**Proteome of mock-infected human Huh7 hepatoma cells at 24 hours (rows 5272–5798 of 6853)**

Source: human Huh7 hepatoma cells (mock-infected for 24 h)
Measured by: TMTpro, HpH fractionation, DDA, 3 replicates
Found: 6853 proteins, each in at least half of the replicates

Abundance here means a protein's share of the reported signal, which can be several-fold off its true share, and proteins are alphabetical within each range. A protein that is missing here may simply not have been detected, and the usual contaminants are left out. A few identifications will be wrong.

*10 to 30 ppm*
gene	description
ABHD11	sn-1-specific diacylglycerol lipase ABHD11
ABL1	Tyrosine-protein kinase ABL1
ACOX2	Peroxisomal acyl-coenzyme A oxidase 2
ACTR5	Actin-related protein 5
ADGRA3	Adhesion G protein-coupled receptor A3
ADISSP	Adipose-secreted signaling protein
ADNP2	Activity-dependent neuroprotector homeobox protein 2
AFF1	AF4/FMR2 family member 1
AGAP3	Arf-GAP with GTPase, ANK repeat and PH domain-containing protein 3
AGO2	Protein argonaute-2
AKT1	RAC-alpha serine/threonine-protein kinase
AKTIP	AKT-interacting protein
ALG3	Dol-P-Man:Man(5)GlcNAc(2)-PP-Dol alpha-1,3-mannosyltransferase
ALKBH1	Nucleic acid dioxygenase ALKBH1
ALKBH4	Alpha-ketoglutarate-dependent dioxygenase alkB homolog 4
ANXA1	Annexin A1
AP2S1	AP-2 complex subunit sigma
APC	Adenomatous polyposis coli protein
ARAF	Serine/threonine-protein kinase A-Raf
ARHGEF12	Rho guanine nucleotide exchange factor 12
ARL5B	ADP-ribosylation factor-like protein 5B
ARPP19	cAMP-regulated phosphoprotein 19
ASF1B	Histone chaperone ASF1B
ATAD5	ATPase family AAA domain-containing protein 5
ATOX1	Copper transport protein ATOX1
AVEN	Cell death regulator Aven
B3GNT2	N-acetyllactosaminide beta-1,3-N-acetylglucosaminyltransferase 2
BABAM2	BRISC and BRCA1-A complex member 2
BCKDHB	2-oxoisovalerate dehydrogenase subunit beta, mitochondrial
BCOR	BCL-6 corepressor
BICRA	BRD4-interacting chromatin-remodeling complex-associated protein
BIN3	Bridging integrator 3
BLOC1S5	Biogenesis of lysosome-related organelles complex 1 subunit 5
BNIP3L	BCL2/adenovirus E1B 19 kDa protein-interacting protein 3-like
BOD1	Biorientation of chromosomes in cell division protein 1
BORCS5	BLOC-1-related complex subunit 5
C17orf75	Protein Njmu-R1
C6orf89	Bombesin receptor-activated protein C6orf89
CAAP1	Caspase activity and apoptosis inhibitor 1
CAPN2	Calpain-2 catalytic subunit
CASP10	Caspase-10
CASTOR2	Cytosolic arginine sensor for mTORC1 subunit 2
CBL	E3 ubiquitin-protein ligase CBL
CBR4	3-oxoacyl-[acyl-carrier-protein] reductase
CCDC127	Coiled-coil domain-containing protein 127
CCDC88C	Protein Daple
CCDC90B	Coiled-coil domain-containing protein 90B, mitochondrial
CCDC97	Coiled-coil domain-containing protein 97
CD302	CD302 antigen
CDK5RAP2	CDK5 regulatory subunit-associated protein 2
CEBPG	CCAAT/enhancer-binding protein gamma
CENPN	Centromere protein N
CENPT	Centromere protein T
CENPU	Centromere protein U
CEP250	Centrosome-associated protein CEP250
CEP350	Centrosome-associated protein 350
CEPT1	Choline/ethanolaminephosphotransferase 1
CERS4	Ceramide synthase 4
CERS5	Ceramide synthase 5
CHD6	Chromodomain-helicase-DNA-binding protein 6
CIAO2A	Cytosolic iron-sulfur assembly component 2A
CLASRP	CLK4-associating serine/arginine rich protein
CLCN3	H(+)/Cl(-) exchange transporter 3
CLK1	Dual specificity protein kinase CLK1
CLYBL	Citramalyl-CoA lyase, mitochondrial
CMBL	Carboxymethylenebutenolidase homolog
CPEB4	Cytoplasmic polyadenylation element-binding protein 4
CRLF1	Cytokine receptor-like factor 1
CROT	Peroxisomal carnitine O-octanoyltransferase
CRYBG3	Very large A-kinase anchor protein
CSNK1D	Casein kinase I isoform delta
CTDNEP1	CTD nuclear envelope phosphatase 1
CWC25	Pre-mRNA-splicing factor CWC25 homolog
CX3CL1	Fractalkine
CXorf38	Uncharacterized protein CXorf38
CYP39A1	24-hydroxycholesterol 7-alpha-hydroxylase
CYP3A5	Cytochrome P450 3A5
DENND1A	DENN domain-containing protein 1A
DENND5B	DENN domain-containing protein 5B
DMGDH	Dimethylglycine dehydrogenase, mitochondrial
DNAJB2	DnaJ homolog subfamily B member 2
DNPH1	5-hydroxymethyl-dUMP N-hydrolase
DOCK8	Dedicator of cytokinesis protein 8
DOHH	Deoxyhypusine hydroxylase
DOT1L	Histone-lysine N-methyltransferase, H3 lysine-79 specific
DPY19L4	Probable C-mannosyltransferase DPY19L4
DPYD	Dihydropyrimidine dehydrogenase [NADP(+)]
DROSHA	Ribonuclease 3
DUSP11	RNA/RNP complex-1-interacting phosphatase
DYM	Dymeclin
DYRK1A	Dual specificity tyrosine-phosphorylation-regulated kinase 1A
EAPP	E2F-associated phosphoprotein
EEF1AKMT2	EEF1A lysine methyltransferase 2
EEF1AKMT4	EEF1A lysine methyltransferase 4
EFNA1	Ephrin-A1
EHBP1L1	EH domain-binding protein 1-like protein 1
EIF2AK4	eIF-2-alpha kinase GCN2
ELMO1	Engulfment and cell motility protein 1
ENTPD4	Ectonucleoside triphosphate diphosphohydrolase 4
EP300	Histone acetyltransferase p300
ERCC1	DNA excision repair protein ERCC-1
ERO1B	ERO1-like protein beta
ERRFI1	ERBB receptor feedback inhibitor 1
EXT2	Exostosin-2
F10	Coagulation factor X
FBXL12	F-box/LRR-repeat protein 12
FBXO11	F-box only protein 11
FBXO38	F-box only protein 38
FCF1	rRNA-processing protein FCF1 homolog
FCSK	L-fucose kinase
FEZ2	Fasciculation and elongation protein zeta-2
FGFRL1	Fibroblast growth factor receptor-like 1
FIGNL1	Fidgetin-like protein 1
FKRP	Ribitol 5-phosphate transferase FKRP
FOXP4	Forkhead box protein P4
FTCD	Formimidoyltransferase-cyclodeaminase
FURIN	Furin
GABPB1	GA-binding protein subunit beta-1
GAN	Gigaxonin
GATA4	Transcription factor GATA-4
GATA6	Transcription factor GATA-6
GBA3	Cytosolic beta-glucosidase
GCA	Grancalcin
GCFC2	Intron Large complex component GCFC2
GDAP1	Ganglioside-induced differentiation-associated protein 1
GDAP2	Ganglioside-induced differentiation-associated protein 2
GDF15	Growth/differentiation factor 15
GEMIN8	Gem-associated protein 8
GFER	FAD-linked sulfhydryl oxidase ALR
GIGYF1	GRB10-interacting GYF protein 1
GINS2	DNA replication complex GINS protein PSF2
GIPC2	PDZ domain-containing protein GIPC2
GLT8D1	Glycosyltransferase 8 domain-containing protein 1
GMIP	GEM-interacting protein
GNA12	Guanine nucleotide-binding protein subunit alpha-12
GNG5	Guanine nucleotide-binding protein G(I)/G(S)/G(O) subunit gamma-5
GPATCH3	G patch domain-containing protein 3
GPC6	Glypican-6
GPN1	GPN-loop GTPase 1
GPX1	Glutathione peroxidase 1
GRB10	Growth factor receptor-bound protein 10
GRB7	Growth factor receptor-bound protein 7
GTF2A1	Transcription initiation factor IIA subunit 1
GTPBP8	GTP-binding protein 8
GYG2	Glycogenin-2
GZF1	GDNF-inducible zinc finger protein 1
HAX1	HCLS1-associated protein X-1
HDAC7	Histone deacetylase 7
HINT3	Adenosine 5'-monophosphoramidase HINT3
HIRIP3	HIRA-interacting protein 3
HLCS	Biotin--protein ligase
HNRNPCL1	Heterogeneous nuclear ribonucleoprotein C-like 1
HOMER1	Homer protein homolog 1
HRAS	GTPase HRas
HS1BP3	HCLS1-binding protein 3
HSP90AB4P	Putative heat shock protein HSP 90-beta 4
HYCC1	Hyccin
IAH1	Isoamyl acetate-hydrolyzing esterase 1 homolog
ICMT	Protein-S-isoprenylcysteine O-methyltransferase
IFRD1	Interferon-related developmental regulator 1
IL17RA	Interleukin-17 receptor A
INHBE	Inhibin beta E chain
INO80B	INO80 complex subunit B
INO80E	INO80 complex subunit E
INTS15	Integrator complex subunit 15
IRAK4	Interleukin-1 receptor-associated kinase 4
ISCA2	Iron-sulfur cluster assembly 2 homolog, mitochondrial
ISG20	Interferon-stimulated gene 20 kDa protein
IVNS1ABP	Influenza virus NS1A-binding protein
KAT14	Cysteine-rich protein 2-binding protein
KCTD10	BTB/POZ domain-containing adapter for CUL3-mediated RhoA degradation protein 3
KIF16B	Kinesin-like protein KIF16B
KIF18A	Kinesin-like protein KIF18A
KIFC3	Kinesin-like protein KIFC3
KLF16	Krueppel-like factor 16
KLHDC4	Kelch domain-containing protein 4
KMT2C	Histone-lysine N-methyltransferase 2C
KRIT1	Krev interaction trapped protein 1
KSR1	Kinase suppressor of Ras 1
LAGE3	EKC/KEOPS complex subunit LAGE3
LAMB2	Laminin subunit beta-2
LDLRAP1	Low density lipoprotein receptor adapter protein 1
LGALSL	Galectin-related protein
LMBR1	Limb region 1 protein homolog
LMCD1	LIM and cysteine-rich domains protein 1
LRRC20	Leucine-rich repeat-containing protein 20
LRRC41	Leucine-rich repeat-containing protein 41
MAFF	Transcription factor MafF
MAN2A2	Alpha-mannosidase 2x
MAP3K2	Mitogen-activated protein kinase kinase kinase 2
MARF1	Meiosis regulator and mRNA stability factor 1
MASTL	Serine/threonine-protein kinase greatwall
MBL2	Mannose-binding protein C
MBTD1	MBT domain-containing protein 1
MEAF6	Chromatin modification-related protein MEAF6
MED19	Mediator of RNA polymerase II transcription subunit 19
MED20	Mediator of RNA polymerase II transcription subunit 20
MED25	Mediator of RNA polymerase II transcription subunit 25
MEF2D	Myocyte-specific enhancer factor 2D
MELTF	Melanotransferrin
MERTK	Tyrosine-protein kinase Mer
METTL1	tRNA (guanine-N(7)-)-methyltransferase
METTL13	eEF1A lysine and N-terminal methyltransferase
MKRN3	E3 ubiquitin-protein ligase makorin-3
MLST8	Target of rapamycin complex subunit LST8
MMAA	Methylmalonic aciduria type A protein, mitochondrial
MOB4	MOB-like protein phocein
MOCS3	Adenylyltransferase and sulfurtransferase MOCS3
MPV17L2	Mpv17-like protein 2
MTERF4	Transcription termination factor 4, mitochondrial
MTFR1L	Mitochondrial fission regulator 1-like
MTRES1	Mitochondrial transcription rescue factor 1
MYCBP	c-Myc-binding protein
MYO7A	Unconventional myosin-VIIa
NAA11	N-alpha-acetyltransferase 11
NAA40	N-alpha-acetyltransferase 40
NADSYN1	Glutamine-dependent NAD(+) synthetase
NAGS	N-acetylglutamate synthase, mitochondrial
NBR1	Next to BRCA1 gene 1 protein
NHEJ1	Non-homologous end-joining factor 1
NKIRAS1	NF-kappa-B inhibitor-interacting Ras-like protein 1
NME2P1	Putative nucleoside diphosphate kinase
NOPCHAP1	NOP protein chaperone 1
NOTCH2	Neurogenic locus notch homolog protein 2
NR6A1	Nuclear receptor subfamily 6 group A member 1
NSMCE1	Non-structural maintenance of chromosomes element 1 homolog
NUDT6	Nucleoside diphosphate-linked moiety X motif 6
NUF2	Kinetochore protein Nuf2
NXT1	NTF2-related export protein 1
OPLAH	5-oxoprolinase
ORMDL1	ORM1-like protein 1
OSBPL2	Oxysterol-binding protein-related protein 2
OSTM1	Osteopetrosis-associated transmembrane protein 1
PALM3	Paralemmin-3
PAN2	PAN2-PAN3 deadenylation complex catalytic subunit PAN2
PANK3	Pantothenate kinase 3
PAPOLG	Poly(A) polymerase gamma
PARG	Poly(ADP-ribose) glycohydrolase
PARP14	Protein mono-ADP-ribosyltransferase PARP14
PATZ1	POZ-, AT hook-, and zinc finger-containing protein 1
PCIF1	mRNA (2'-O-methyladenosine-N(6)-)-methyltransferase
PCNT	Pericentrin
PDF	Peptide deformylase, mitochondrial
PDSS1	All trans-polyprenyl-diphosphate synthase PDSS1
PGPEP1	Pyroglutamyl-peptidase 1
PHF1	PHD finger protein 1
PHF2	Lysine-specific demethylase PHF2
PHLDB3	Pleckstrin homology-like domain family B member 3
PIK3AP1	Phosphoinositide 3-kinase adapter protein 1
PIK3CB	Phosphatidylinositol 4,5-bisphosphate 3-kinase catalytic subunit beta isoform
PIK3R2	Phosphatidylinositol 3-kinase regulatory subunit beta
PIMREG	Protein PIMREG
PIP4K2A	Phosphatidylinositol 5-phosphate 4-kinase type-2 alpha
PITPNM1	Membrane-associated phosphatidylinositol transfer protein 1
PLEKHF2	Pleckstrin homology domain-containing family F member 2
PLGRKT	Plasminogen receptor (KT)
PNPLA3	1-acylglycerol-3-phosphate O-acyltransferase PNPLA3
POLR2J	DNA-directed RNA polymerase II subunit RPB11-a
POLR3F	DNA-directed RNA polymerase III subunit RPC6
POLR3H	DNA-directed RNA polymerase III subunit RPC8
POMGNT1	Protein O-linked-mannose beta-1,2-N-acetylglucosaminyltransferase 1
POMT1	Protein O-mannosyl-transferase 1
PON1	Serum paraoxonase/arylesterase 1
PPP2CB	Serine/threonine-protein phosphatase 2A catalytic subunit beta isoform
PRMT7	Protein arginine N-methyltransferase 7
PRPF38A	Pre-mRNA-splicing factor 38A
PRR14L	Protein PRR14L
PRR15	Proline-rich protein 15
PSMG3	Proteasome assembly chaperone 3
PTPRJ	Receptor-type tyrosine-protein phosphatase eta
PUS3	tRNA pseudouridine(38/39) synthase
PUSL1	tRNA pseudouridine synthase-like 1
PYCR3	Pyrroline-5-carboxylate reductase 3
PYGO2	Pygopus homolog 2
R3HDM1	R3H domain-containing protein 1
RAB11A	Ras-related protein Rab-11A
RAB17	Ras-related protein Rab-17
RAB6D	Ras-related protein Rab-6D
RAD9A	Cell cycle checkpoint control protein RAD9A
RALGAPA1	Ral GTPase-activating protein subunit alpha-1
RBFA	Putative ribosome-binding factor A, mitochondrial
RBKS	Ribokinase
RCOR2	REST corepressor 2
REX1BD	Required for excision 1-B domain-containing protein
RFX5	DNA-binding protein RFX5
RGS10	Regulator of G-protein signaling 10
RLF	Zinc finger protein Rlf
RMI2	RecQ-mediated genome instability protein 2
RNF113A	E3 ubiquitin-protein ligase RNF113A
RNF13	E3 ubiquitin-protein ligase RNF13
RNF167	E3 ubiquitin-protein ligase RNF167
RNF31	E3 ubiquitin-protein ligase RNF31
RPL26L1	Ribosomal protein uL24-like
RPS27A	Ubiquitin-ribosomal protein eS31 fusion protein
RUNDC1	RUN domain-containing protein 1
S100A4	Protein S100-A4
SAMD1	Sterile alpha motif domain-containing protein 1
SAMD4B	Protein Smaug homolog 2
SAYSD1	SAYSvFN domain-containing protein 1
SEC16B	Protein transport protein Sec16B
SELENOH	Selenoprotein H
SEPTIN5	Septin-5
SERPINI1	Neuroserpin
SETMAR	Histone-lysine N-methyltransferase SETMAR
SGO1	Shugoshin 1
SH2B1	SH2B adapter protein 1
SH3GLB2	Endophilin-B2
SLC13A5	Na(+)/citrate cotransporter
SLC15A4	Solute carrier family 15 member 4
SLC16A10	Monocarboxylate transporter 10
SLC19A2	Thiamine transporter 1
SLC20A1	Sodium-dependent phosphate transporter 1
SLC22A23	Solute carrier family 22 member 23
SLC25A14	Brain mitochondrial carrier protein 1
SLC25A6	ADP/ATP translocase 3
SLC2A13	Proton myo-inositol cotransporter
SLC2A6	Solute carrier family 2, facilitated glucose transporter member 6
SLC30A10	Calcium/manganese antiporter SLC30A10
SLC30A6	Zinc transporter 6
SLC35A2	UDP-galactose translocator
SLC35E1	Solute carrier family 35 member E1
SLC39A10	Zinc transporter ZIP10
SLC52A2	Solute carrier family 52, riboflavin transporter, member 2
SLC7A6OS	Probable RNA polymerase II nuclear localization protein SLC7A6OS
SLC9A1	Sodium/hydrogen exchanger 1
SMC6	Structural maintenance of chromosomes protein 6
SNUPN	Snurportin-1
SNX11	Sorting nexin-11
SNX13	Sorting nexin-13
SORL1	Sortilin-related receptor
SOX13	Transcription factor SOX-13
SP3	Transcription factor Sp3
SPATA20	Spermatogenesis-associated protein 20
SPCS1	Signal peptidase complex subunit 1
SPDL1	Protein Spindly
STARD3NL	STARD3 N-terminal-like protein
STARD7	StAR-related lipid transfer protein 7, mitochondrial
STEAP2	Metalloreductase STEAP2
STK38	Serine/threonine-protein kinase 38
STRN	Striatin
SVIP	Small VCP/p97-interacting protein
SYNJ1	Synaptojanin-1
TAB3	TGF-beta-activated kinase 1 and MAP3K7-binding protein 3
TACC2	Transforming acidic coiled-coil-containing protein 2
TAF9B	Transcription initiation factor TFIID subunit 9B
TIGAR	Fructose-2,6-bisphosphatase TIGAR
TIMM8B	Mitochondrial import inner membrane translocase subunit Tim8 B
TINF2	TERF1-interacting nuclear factor 2
TLCD1	TLC domain-containing protein 1
TLK1	Serine/threonine-protein kinase tousled-like 1
TLN2	Talin-2
TMCC3	Transmembrane and coiled-coil domain protein 3
TMCO3	Transmembrane and coiled-coil domain-containing protein 3
TMED8	Protein TMED8
TMEM128	Transmembrane protein 128
TMEM132A	Transmembrane protein 132A
TMEM160	Transmembrane protein 160
TMEM17	Transmembrane protein 17
TMEM45B	Transmembrane protein 45B
TMLHE	Trimethyllysine dioxygenase, mitochondrial
TNFRSF10A	Tumor necrosis factor receptor superfamily member 10A
TNRC6B	Trinucleotide repeat-containing gene 6B protein
TPM2	Tropomyosin beta chain
TRAF2	TNF receptor-associated factor 2
TRAPPC1	Trafficking protein particle complex subunit 1
TRAPPC12	Trafficking protein particle complex subunit 12
TRAPPC14	Trafficking protein particle complex subunit 14
TRIM2	Tripartite motif-containing protein 2
TRIM4	E3 ubiquitin-protein ligase TRIM4
TRIM5	Tripartite motif-containing protein 5
TRMT11	tRNA (guanine(10)-N(2))-methyltransferase TRMT11
TRPT1	tRNA 2'-phosphotransferase 1
TSEN2	tRNA-splicing endonuclease subunit Sen2
TSEN34	tRNA-splicing endonuclease subunit Sen34
TTC5	Tetratricopeptide repeat protein 5
TUBGCP5	Gamma-tubulin complex component 5
TUSC2	Tumor suppressor candidate 2
TUT4	Terminal uridylyltransferase 4
TYRO3	Tyrosine-protein kinase receptor TYRO3
UBAC1	Ubiquitin-associated domain-containing protein 1
UBE2R2	Ubiquitin-conjugating enzyme E2 R2
UBIAD1	UbiA prenyltransferase domain-containing protein 1
UBL3	Ubiquitin-like protein 3
UBR7	Putative E3 ubiquitin-protein ligase UBR7
UBTD2	Ubiquitin domain-containing protein 2
UCK2	Uridine-cytidine kinase 2
UGT2B4	UDP-glucuronosyltransferase 2B4
UPP1	Uridine phosphorylase 1
USP16	Ubiquitin carboxyl-terminal hydrolase 16
USP25	Ubiquitin carboxyl-terminal hydrolase 25
USP30	Ubiquitin carboxyl-terminal hydrolase 30
USP33	Ubiquitin carboxyl-terminal hydrolase 33
USP42	Ubiquitin carboxyl-terminal hydrolase 42
USP46	Ubiquitin carboxyl-terminal hydrolase 46
USP8	Ubiquitin carboxyl-terminal hydrolase 8
UTP23	rRNA-processing protein UTP23 homolog
VAMP3	Vesicle-associated membrane protein 3
VARS2	Valine--tRNA ligase, mitochondrial
VEZF1	Vascular endothelial zinc finger 1
VKORC1	Vitamin K epoxide reductase complex subunit 1
VMA21	Vacuolar ATPase assembly integral membrane protein VMA21
WASHC2A	WASH complex subunit 2A
WDR4	tRNA (guanine-N(7)-)-methyltransferase non-catalytic subunit WDR4
WEE1	Wee1-like protein kinase
WNK2	Serine/threonine-protein kinase WNK2
XRCC4	DNA repair protein XRCC4
YIPF1	Protein YIPF1
YRDC	Threonylcarbamoyl-AMP synthase
ZBTB5	Zinc finger and BTB domain-containing protein 5
ZBTB8OS	Protein archease
ZDHHC13	Palmitoyltransferase ZDHHC13
ZFAND5	AN1-type zinc finger protein 5
ZFP91	E3 ubiquitin-protein ligase ZFP91
ZFPL1	Zinc finger protein-like 1
ZFYVE9	Zinc finger FYVE domain-containing protein 9
ZHX3	Zinc fingers and homeoboxes protein 3
ZNF316	Zinc finger protein 316
ZNF384	Zinc finger protein 384
ZNF579	Zinc finger protein 579
ZNF93	Zinc finger protein 93
ZSCAN2	Zinc finger and SCAN domain-containing protein 2

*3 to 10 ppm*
gene	name
ABL2	Tyrosine-protein kinase ABL2
ALPI	Intestinal-type alkaline phosphatase
ANKRD11	Ankyrin repeat domain-containing protein 11
AP5Z1	AP-5 complex subunit zeta-1
AZI2	5-azacytidine-induced protein 2
BANP	Protein BANP
BCL9L	B-cell CLL/lymphoma 9-like protein
CCNC	Cyclin-C
CDCA3	Cell division cycle-associated protein 3
CDYL	Chromodomain Y-like protein
CENPM	Centromere protein M
CHML	Rab proteins geranylgeranyltransferase component A 2
CMC2	COX assembly mitochondrial protein 2 homolog
CNNM4	Metal transporter CNNM4
CNST	Consortin
CNTNAP1	Contactin-associated protein 1
DAAM1	Disheveled-associated activator of morphogenesis 1
DCBLD1	Discoidin, CUB and LCCL domain-containing protein 1
DMAC2	Distal membrane-arm assembly complex protein 2
DNAJC15	DnaJ homolog subfamily C member 15
DPM3	Dolichol-phosphate mannosyltransferase subunit 3
ERBB2	Receptor tyrosine-protein kinase erbB-2
FAM111A	Serine protease FAM111A
FAM76B	Protein FAM76B
FBXO21	F-box only protein 21
FUT6	4-galactosyl-N-acetylglucosaminide 3-alpha-L-fucosyltransferase FUT6
FZD5	Frizzled-5
GABARAP	Gamma-aminobutyric acid receptor-associated protein
GATC	Glutamyl-tRNA(Gln) amidotransferase subunit C, mitochondrial
GLTPD2	Glycolipid transfer protein domain-containing protein 2
GPRIN3	G protein-regulated inducer of neurite outgrowth 3
GRK5	G protein-coupled receptor kinase 5
HIF1AN	Hypoxia-inducible factor 1-alpha inhibitor
ING3	Inhibitor of growth protein 3
JADE3	Protein Jade-3
JUND	Transcription factor JunD
KCTD5	BTB/POZ domain-containing protein KCTD5
KCTD9	BTB/POZ domain-containing protein KCTD9
KDM2B	Lysine-specific demethylase 2B
LGR4	Leucine-rich repeat-containing G-protein coupled receptor 4
LRRC8C	Volume-regulated anion channel subunit LRRC8C
LSM1	U6 snRNA-associated Sm-like protein LSm1
LSM3	U6 snRNA-associated Sm-like protein LSm3
MAPK12	Mitogen-activated protein kinase 12
MBNL3	Muscleblind-like protein 3
MFSD5	Molybdate-anion transporter
MIEN1	Migration and invasion enhancer 1
MISP	Mitotic interactor and substrate of PLK1
MRPL54	Large ribosomal subunit protein mL54
N4BP1	NEDD4-binding protein 1
NAAA	N-acylethanolamine-hydrolyzing acid amidase
NCALD	Neurocalcin-delta
NEK3	Serine/threonine-protein kinase Nek3
NME7	Nucleoside diphosphate kinase homolog 7
NSUN6	tRNA (cytosine(72)-C(5))-methyltransferase NSUN6
NUFIP1	FMR1-interacting protein NUFIP1
OSMR	Oncostatin-M-specific receptor subunit beta
OTC	Ornithine transcarbamylase, mitochondrial
PACC1	Proton-activated chloride channel
PARP16	Protein mono-ADP-ribosyltransferase PARP16
PCDHB13	Protocadherin beta-13
PCOLCE2	Procollagen C-endopeptidase enhancer 2
PEAK1	Inactive tyrosine-protein kinase PEAK1
PGAP1	GPI inositol-deacylase
PIAS4	E3 SUMO-protein ligase PIAS4
PIP4K2B	Phosphatidylinositol 5-phosphate 4-kinase type-2 beta
POP4	Ribonuclease P protein subunit p29
PPFIBP2	Liprin-beta-2
PPL	Periplakin
PPP3CB	Serine/threonine-protein phosphatase 2B catalytic subunit beta isoform
RABGAP1L	Rab GTPase-activating protein 1-like
RAP2C	Ras-related protein Rap-2c
RILPL1	RILP-like protein 1
RNFT1	E3 ubiquitin-protein ligase RNFT1
RXYLT1	Ribitol-5-phosphate xylosyltransferase 1
SEC61A2	Protein transport protein Sec61 subunit alpha isoform 2
SERPINA6	Corticosteroid-binding globulin
SH3BP4	SH3 domain-binding protein 4
SH3BP5L	SH3 domain-binding protein 5-like
SIRT1	NAD-dependent protein deacetylase sirtuin-1
SKI	Ski oncogene
SLC23A2	Solute carrier family 23 member 2
SLC39A11	Zinc transporter ZIP11
SMARCD3	SWI/SNF-related matrix-associated actin-dependent regulator of chromatin subfamily D member 3
SNAPIN	SNARE-associated protein Snapin
SNRNP35	U11/U12 small nuclear ribonucleoprotein 35 kDa protein
TAF10	Transcription initiation factor TFIID subunit 10
TCEANC2	Transcription elongation factor A N-terminal and central domain-containing protein 2
TMCC1	Transmembrane and coiled-coil domains protein 1
TMEM260	Protein O-mannosyl-transferase TMEM260
TMPPE	Transmembrane protein with metallophosphoesterase domain
TNRC6A	Trinucleotide repeat-containing gene 6A protein
TRIM11	E3 ubiquitin-protein ligase TRIM11
TSC1	Hamartin
TSC22D2	TSC22 domain family protein 2
TTC39C	Tetratricopeptide repeat protein 39C
TTF1	Transcription termination factor 1
TUT1	Speckle targeted PIP5K1A-regulated poly(A) polymerase
USP28	Ubiquitin carboxyl-terminal hydrolase 28
VRK3	Serine/threonine-protein kinase VRK3
WDR73	Integrator complex assembly factor WDR73
WDR76	WD repeat-containing protein 76
YIF1A	Protein YIF1A
ZBTB40	Zinc finger and BTB domain-containing protein 40
ZNF668	Zinc finger protein 668
ZNF737	Zinc finger protein 737